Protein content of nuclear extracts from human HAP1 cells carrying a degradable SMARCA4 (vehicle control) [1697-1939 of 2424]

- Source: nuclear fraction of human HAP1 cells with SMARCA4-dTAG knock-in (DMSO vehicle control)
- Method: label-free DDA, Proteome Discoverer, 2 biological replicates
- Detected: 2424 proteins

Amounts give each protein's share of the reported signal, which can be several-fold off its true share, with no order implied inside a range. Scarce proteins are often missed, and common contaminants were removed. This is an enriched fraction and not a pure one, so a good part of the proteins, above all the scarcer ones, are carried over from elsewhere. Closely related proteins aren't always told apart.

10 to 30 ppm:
Symbol	Accession	Protein name
ABRAXAS1	Q6UWZ7	BRCA1-A complex subunit Abraxas 1
AHCY	P23526	Adenosylhomocysteinase
AIMP1	Q12904	Aminoacyl tRNA synthase complex-interacting multifunctional protein 1
AIMP2	Q13155	Aminoacyl tRNA synthase complex-interacting multifunctional protein 2
AMOTL1	Q8IY63	Angiomotin-like protein 1
ANKRD11	Q6UB99	Ankyrin repeat domain-containing protein 11
ARID1B	Q8NFD5	AT-rich interactive domain-containing protein 1B
ARID3A	Q99856	AT-rich interactive domain-containing protein 3A
ARID4A	P29374	AT-rich interactive domain-containing protein 4A
ARMC1	Q9NVT9	Armadillo repeat-containing protein 1
ARPC5L	Q9BPX5	Actin-related protein 2/3 complex subunit 5-like protein
ARRB2	P32121	Beta-arrestin-2
ATAD3B	Q5T9A4	ATPase family AAA domain-containing protein 3B
BANP	Q8N9N5	Protein BANP
BCCIP	Q9P287	BRCA2 and CDKN1A-interacting protein
BCOR	Q6W2J9	BCL-6 corepressor
BCS1L	Q9Y276	Mitochondrial chaperone BCS1
BEND3	Q5T5X7	BEN domain-containing protein 3
BMI1	P35226	Polycomb complex protein BMI-1
BRCA1	P38398	Breast cancer type 1 susceptibility protein
BRD1	O95696	Bromodomain-containing protein 1
BRMS1	Q9HCU9	Breast cancer metastasis-suppressor 1
BRMS1L	Q5PSV4	Breast cancer metastasis-suppressor 1-like protein
C19orf47	Q8N9M1	Uncharacterized protein C19orf47
C1QBP	Q07021	Complement component 1 Q subcomponent-binding protein, mitochondrial
C8orf33	Q9H7E9	UPF0488 protein C8orf33
CBX1	P83916	Chromobox protein homolog 1
CC2D1A	Q6P1N0	Coiled-coil and C2 domain-containing protein 1A
CCDC85C	A6NKD9	Coiled-coil domain-containing protein 85C
CCDC9	Q9Y3X0	Coiled-coil domain-containing protein 9
CDH2	P19022	Cadherin-2
CDK5RAP2	Q96SN8	CDK5 regulatory subunit-associated protein 2
CDKN2AIPNL	Q96HQ2	CDKN2AIP N-terminal-like protein
CHCHD2	Q9Y6H1	Coiled-coil-helix-coiled-coil-helix domain-containing protein 2
CHCHD4	Q8N4Q1	Mitochondrial intermembrane space import and assembly protein 40
CISD1	Q9NZ45	CDGSH iron-sulfur domain-containing protein 1
CIT	O14578	Citron Rho-interacting kinase
CLINT1	Q14677	Clathrin interactor 1
CLUH	O75153	Clustered mitochondria protein homolog
CUTC	Q9NTM9	Copper homeostasis protein cutC homolog
CWF19L1	Q69YN2	CWF19-like protein 1
CYB5R3	P00387	NADH-cytochrome b5 reductase 3
CYCS	P99999	Cytochrome c
DAXX	Q9UER7	Death domain-associated protein 6
DCAF13	Q9NV06	DDB1- and CUL4-associated factor 13
DCLK2	Q8N568	Serine/threonine-protein kinase DCLK2
DCTN4	Q9UJW0	Dynactin subunit 4
DCTN6	O00399	Dynactin subunit 6
DECR2	Q9NUI1	Peroxisomal 2,4-dienoyl-CoA reductase [(3E)-enoyl-CoA-producing]
DIP2B	Q9P265	Disco-interacting protein 2 homolog B
DLX6	P56179	Homeobox protein DLX-6
DMAC2	Q9NW81	Distal membrane-arm assembly complex protein 2
DNAJC19	Q96DA6	Mitochondrial import inner membrane translocase subunit TIM14
DNAJC2	Q99543	DnaJ homolog subfamily C member 2
DNTTIP2	Q5QJE6	Deoxynucleotidyltransferase terminal-interacting protein 2
DSP	P15924	Desmoplakin
DTD1	Q8TEA8	D-aminoacyl-tRNA deacylase 1
DYNLL2	Q96FJ2	Dynein light chain 2, cytoplasmic
DYNLT3	P51808	Dynein light chain Tctex-type 3
EIF3H	O15372	Eukaryotic translation initiation factor 3 subunit H
EIF4E	P06730	Eukaryotic translation initiation factor 4E
EIF4H	Q15056	Eukaryotic translation initiation factor 4H
EPS8	Q12929	Epidermal growth factor receptor kinase substrate 8
ERAL1	O75616	GTPase Era, mitochondrial
EZH2	Q15910	Histone-lysine N-methyltransferase EZH2
FAF2	Q96CS3	FAS-associated factor 2
FAM120A	Q9NZB2	Constitutive coactivator of PPAR-gamma-like protein 1
FAM133A	Q8N9E0	Protein FAM133A
FAM169A	Q9Y6X4	Soluble lamin-associated protein of 75 kDa
FBRS	Q9HAH7	Probable fibrosin-1
FBXW11	Q9UKB1	F-box/WD repeat-containing protein 11
FCF1	Q9Y324	rRNA-processing protein FCF1 homolog
FKBP8	Q14318	Peptidyl-prolyl cis-trans isomerase FKBP8
FOXRED1	Q96CU9	FAD-dependent oxidoreductase domain-containing protein 1
FYTTD1	Q96QD9	UAP56-interacting factor
GAS2L3	Q86XJ1	GAS2-like protein 3
GGH	Q92820	Gamma-glutamyl hydrolase
GIPC1	O14908	PDZ domain-containing protein GIPC1
GK3	Q14409	Glycerol kinase 3
GNG12	Q9UBI6	Guanine nucleotide-binding protein G(I)/G(S)/G(O) subunit gamma-12
GOLGA3	Q08378	Golgin subfamily A member 3
GPATCH1	Q9BRR8	G patch domain-containing protein 1
GSK3B	P49841	Glycogen synthase kinase-3 beta
GTF2E2	P29084	Transcription initiation factor IIE subunit beta
GTF2H3	Q13889	General transcription factor IIH subunit 3
GTF2H5	Q6ZYL4	General transcription factor IIH subunit 5
GTPBP10	A4D1E9	GTP-binding protein 10
HM13	Q8TCT9	Signal peptide peptidase
HOXA10	P31260	Homeobox protein Hox-A10
HSPH1	Q92598	Heat shock protein 105 kDa
IMP4	Q96G21	U3 small nucleolar ribonucleoprotein protein IMP4
ING1	Q9UK53	Inhibitor of growth protein 1
INTS5	Q6P9B9	Integrator complex subunit 5
KDM6A	O15550	Lysine-specific demethylase 6A
KLF16	Q9BXK1	Krueppel-like factor 16
KLF5	Q13887	Krueppel-like factor 5
KMT2D	O14686	Histone-lysine N-methyltransferase 2D
KPNA6	O60684	Importin subunit alpha-7
LGALS3BP	Q08380	Galectin-3-binding protein
LLPH	Q9BRT6	Protein LLP homolog
LMNB2	Q03252	Lamin-B2
LONP2	Q86WA8	Lon protease homolog 2, peroxisomal
MAP2	P11137	Microtubule-associated protein 2
MAP4K4	O95819	Mitogen-activated protein kinase kinase kinase kinase 4
MARK3	P27448	MAP/microtubule affinity-regulating kinase 3
MED11	Q9P086	Mediator of RNA polymerase II transcription subunit 11
MED13	Q9UHV7	Mediator of RNA polymerase II transcription subunit 13
MED27	Q6P2C8	Mediator of RNA polymerase II transcription subunit 27
MED7	O43513	Mediator of RNA polymerase II transcription subunit 7
MED8	Q96G25	Mediator of RNA polymerase II transcription subunit 8
MED9	Q9NWA0	Mediator of RNA polymerase II transcription subunit 9
MFF	Q9GZY8	Mitochondrial fission factor
MLEC	Q14165	Malectin
MRGBP	Q9NV56	MRG/MORF4L-binding protein
MRPL37	Q9BZE1	Large ribosomal subunit protein mL37
MRPL4	Q9BYD3	Large ribosomal subunit protein uL4m
MRPL46	Q9H2W6	Large ribosomal subunit protein mL46
MRPL58	Q14197	Large ribosomal subunit protein mL62
MRPS18A	Q9NVS2	Large ribosomal subunit protein mL66
MRPS2	Q9Y399	Small ribosomal subunit protein uS2m
MSH2	P43246	DNA mismatch repair protein Msh2
MTCL2	O94964	Microtubule cross-linking factor 2
MTFR1	Q15390	Mitochondrial fission regulator 1
MTX2	O75431	Metaxin-2
MYO10	Q9HD67	Unconventional myosin-X
NACA	Q13765	Nascent polypeptide-associated complex subunit alpha
NCAPG2	Q86XI2	Condensin-2 complex subunit G2
NCAPH2	Q6IBW4	Condensin-2 complex subunit H2
NDUFA12	Q9UI09	NADH dehydrogenase [ubiquinone] 1 alpha subcomplex subunit 12
NDUFAF3	Q9BU61	NADH dehydrogenase [ubiquinone] 1 alpha subcomplex assembly factor 3
NDUFB6	O95139	NADH dehydrogenase [ubiquinone] 1 beta subcomplex subunit 6
NDUFV1	P49821	NADH dehydrogenase [ubiquinone] flavoprotein 1, mitochondrial
NEPRO	Q6NW34	Nucleolus and neural progenitor protein
NFKBIL1	Q9UBC1	NF-kappa-B inhibitor-like protein 1
NLE1	Q9NVX2	Notchless protein homolog 1
NME2	P22392	Nucleoside diphosphate kinase B
NOL12	Q9UGY1	Nucleolar protein 12
NOSIP	Q9Y314	Nitric oxide synthase-interacting protein
NUP210	Q8TEM1	Nuclear pore membrane glycoprotein 210
NUP37	Q8NFH4	Nucleoporin Nup37
OPHN1	O60890	Oligophrenin-1
ORC2	Q13416	Origin recognition complex subunit 2
ORC6	Q9Y5N6	Origin recognition complex subunit 6
PALS2	Q9NZW5	Protein PALS2
PATZ1	Q9HBE1	POZ-, AT hook-, and zinc finger-containing protein 1
PBX1	P40424	Pre-B-cell leukemia transcription factor 1
PCNP	Q8WW12	PEST proteolytic signal-containing nuclear protein
PDCD10	Q9BUL8	Programmed cell death protein 10
PHF21A	Q96BD5	PHD finger protein 21A
PIAS1	O75925	E3 SUMO-protein ligase PIAS1
PIP5K1A	Q99755	Phosphatidylinositol 4-phosphate 5-kinase type-1 alpha
PLEKHA7	Q6IQ23	Pleckstrin homology domain-containing family A member 7
PNKP	Q96T60	Bifunctional polynucleotide phosphatase/kinase
POLD1	P28340	DNA polymerase delta catalytic subunit
POLG	P54098	DNA polymerase subunit gamma-1
POLR1H	Q9P1U0	DNA-directed RNA polymerase I subunit RPA12
POLR2G	P62487	DNA-directed RNA polymerase II subunit RPB7
POP4	O95707	Ribonuclease P protein subunit p29
PPP1R12B	O60237	Protein phosphatase 1 regulatory subunit 12B
PPP2CA	P67775	Serine/threonine-protein phosphatase 2A catalytic subunit alpha isoform
PRDX3	P30048	Thioredoxin-dependent peroxide reductase, mitochondrial
PRPS1	P60891	Ribose-phosphate pyrophosphokinase 1
PRR12	Q9ULL5	Proline-rich protein 12
PSMA3	P25788	Proteasome subunit alpha type-3
PSMA5	P28066	Proteasome subunit alpha type-5
PSMA6	P60900	Proteasome subunit alpha type-6
PSMA7	O14818	Proteasome subunit alpha type-7
PSMB2	P49721	Proteasome subunit beta type-2
PSMC3IP	Q9P2W1	Homologous-pairing protein 2 homolog
PSMD2	Q13200	26S proteasome non-ATPase regulatory subunit 2
PSMD3	O43242	26S proteasome non-ATPase regulatory subunit 3
PSMD4	P55036	26S proteasome non-ATPase regulatory subunit 4
PYM1	Q9BRP8	Partner of Y14 and mago
RAB18	Q9NP72	Ras-related protein Rab-18
RAB6A	P20340	Ras-related protein Rab-6A
RAB8A	P61006	Ras-related protein Rab-8A
RAP2B	P61225	Ras-related protein Rap-2b
RASA3	Q14644	Ras GTPase-activating protein 3
RCOR3	Q9P2K3	REST corepressor 3
RER1	O15258	Protein RER1
RFLNB	Q8N5W9	Refilin-B
RFX1	P22670	MHC class II regulatory factor RFX1
RHOG	P84095	Rho-related GTP-binding protein RhoG
RHOT2	Q8IXI1	Mitochondrial Rho GTPase 2
RING1	Q06587	E3 ubiquitin-protein ligase RING1
RPS15	P62841	Small ribosomal subunit protein uS19
RPS24	P62847	Small ribosomal subunit protein eS24
RSBN1	Q5VWQ0	Lysine-specific demethylase 9
S100A9	P06702	Protein S100-A9
SAP30	O75446	Histone deacetylase complex subunit SAP30
SAPCD2	Q86UD0	Suppressor APC domain-containing protein 2
SCD	O00767	Stearoyl-CoA desaturase
SDHB	P21912	Succinate dehydrogenase [ubiquinone] iron-sulfur subunit, mitochondrial
SETD2	Q9BYW2	Histone-lysine N-methyltransferase SETD2
SH3BGRL	O75368	Adapter SH3BGRL
SHCBP1	Q8NEM2	SHC SH2 domain-binding protein 1
SLC25A24	Q6NUK1	Mitochondrial adenyl nucleotide antiporter SLC25A24
SLU7	O95391	Pre-mRNA-splicing factor SLU7
SMARCA2	P51531	SWI/SNF-related matrix-associated actin-dependent regulator of chromatin subfamily A member 2
SMC6	Q96SB8	Structural maintenance of chromosomes protein 6
SMIM20	Q8N5G0	Small integral membrane protein 20
SNAP23	O00161	Synaptosomal-associated protein 23
SPATS2	Q86XZ4	Spermatogenesis-associated serine-rich protein 2
SQOR	Q9Y6N5	Sulfide:quinone oxidoreductase, mitochondrial
SRSF12	Q8WXF0	Serine/arginine-rich splicing factor 12
SSB	P05455	Lupus La protein
SSR4	P51571	Translocon-associated protein subunit delta
STXBP1	P61764	Syntaxin-binding protein 1
SYF2	O95926	Pre-mRNA-splicing factor SYF2
TAF12	Q16514	Transcription initiation factor TFIID subunit 12
TAF6L	Q9Y6J9	TAF6-like RNA polymerase II p300/CBP-associated factor-associated factor 65 kDa subunit 6L
TFB2M	Q9H5Q4	Dimethyladenosine transferase 2, mitochondrial
THAP11	Q96EK4	THAP domain-containing protein 11
TIMMDC1	Q9NPL8	Complex I assembly factor TIMMDC1, mitochondrial
TMED3	Q9Y3Q3	Transmembrane emp24 domain-containing protein 3
TMF1	P82094	TATA element modulatory factor
TOR1AIP1	Q5JTV8	Torsin-1A-interacting protein 1
TRAP1	Q12931	Heat shock protein 75 kDa, mitochondrial
TRIOBP	Q9H2D6	TRIO and F-actin-binding protein
TRMT1L	Q7Z2T5	tRNA (guanine(27)-N(2))-dimethyltransferase
UACA	Q9BZF9	Uveal autoantigen with coiled-coil domains and ankyrin repeats
UBAP2L	Q14157	Ubiquitin-associated protein 2-like
UBE2A	P49459	Ubiquitin-conjugating enzyme E2 A
UBQLN2	Q9UHD9	Ubiquilin-2
UCHL5	Q9Y5K5	Ubiquitin carboxyl-terminal hydrolase isozyme L5
USO1	O60763	General vesicular transport factor p115
UTP23	Q9BRU9	rRNA-processing protein UTP23 homolog
UTP3	Q9NQZ2	Something about silencing protein 10
UTP6	Q9NYH9	U3 small nucleolar RNA-associated protein 6 homolog
VARS1	P26640	Valine--tRNA ligase
VEZF1	Q14119	Vascular endothelial zinc finger 1
VPS35	Q96QK1	Vacuolar protein sorting-associated protein 35
WAC	Q9BTA9	WW domain-containing adapter protein with coiled-coil
WDR46	O15213	WD repeat-containing protein 46
YBX3	P16989	Y-box-binding protein 3
YTHDF2	Q9Y5A9	YTH domain-containing family protein 2
ZHX1	Q9UKY1	Zinc fingers and homeoboxes protein 1
ZNF146	Q15072	Zinc finger protein OZF
ZNF185	O15231	Zinc finger protein 185
ZNF592	Q92610	Zinc finger protein 592
ZNF593	O00488	Zinc finger protein 593
ZNF768	Q9H5H4	Zinc finger protein 768
ZRSR2	Q15696	U2 small nuclear ribonucleoprotein auxiliary factor 35 kDa subunit-related protein 2